**Pseudomonas putida Glutamate / aspartate ABC transporter-periplasmic binding protein (gltI)**

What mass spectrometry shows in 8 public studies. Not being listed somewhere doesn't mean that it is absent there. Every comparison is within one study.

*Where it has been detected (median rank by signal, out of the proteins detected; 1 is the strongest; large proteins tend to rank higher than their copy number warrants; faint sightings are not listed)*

• cultured cells — #120 of 2100 (8 studies, middle half 48 to 250)

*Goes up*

• isoprenol vs no isoprenol — Pseudomonas putida KT2440 strain HGL0496 cultured in M9 glucose medium — 2.6x (n=3)
• isoprenol vs no isoprenol — Pseudomonas putida KT2440 strain HGL0500 cultured in M9 glucose medium — 3.2x (n=3)
• isoprenol vs no isoprenol — Pseudomonas putida KT2440 strain HGL0638 cultured in M9 glucose medium — 1.5x (n=3)
• CRISPRi PP_0368+PP_0528+PP_0812 vs control strain — Pseudomonas putida KT2440 CRISPRi strains engineered for isoprenol production — 2.1x (n=3)
• CRISPRi PP_0368+PP_0812+PP_0814 vs control strain — Pseudomonas putida KT2440 CRISPRi strains engineered for isoprenol production — 1.6x (n=3)
• CRISPRi PP_0812+PP_0813+PP_0814 vs control strain — Pseudomonas putida KT2440 CRISPRi strains engineered for isoprenol production — 1.6x (n=3)
• CRISPRi PP_0812+PP_0813+PP_1317 vs control strain — Pseudomonas putida KT2440 CRISPRi strains engineered for isoprenol production — 1.5x (n=3)
• CRISPRi PP_0812+PP_0813 vs control strain — Pseudomonas putida KT2440 CRISPRi strains engineered for isoprenol production — 1.6x (n=3)

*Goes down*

• p-coumarate added to D-alanine and L-malate vs D-alanine and L-malate alone — engineered Pseudomonas putida KT2440 strain grown in M9 minimal medium — 1.7x (n=3)
• 0.5 uM PQQ vs DMSO, start-phase culture — Pseudomonas putida KT2440 cells — 2.4x (n=4)
• 50 uM PQQ vs DMSO, start-phase culture — Pseudomonas putida KT2440 cells — 4.6x (n=4)